rps6-1 – 40S ribosomal protein S6 in Zea mays

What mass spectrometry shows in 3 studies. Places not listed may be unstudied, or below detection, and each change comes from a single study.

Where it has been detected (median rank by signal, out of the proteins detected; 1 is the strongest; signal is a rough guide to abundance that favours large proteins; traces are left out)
leaf [no. 420 of 1200 (1 study)]

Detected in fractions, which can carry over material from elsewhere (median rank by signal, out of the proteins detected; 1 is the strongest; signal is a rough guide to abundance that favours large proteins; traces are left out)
root, soluble fraction [no. 68 of 1100 (1 study)]
leaf, depleted of abundant proteins [no. 400 of 2100 (1 study)]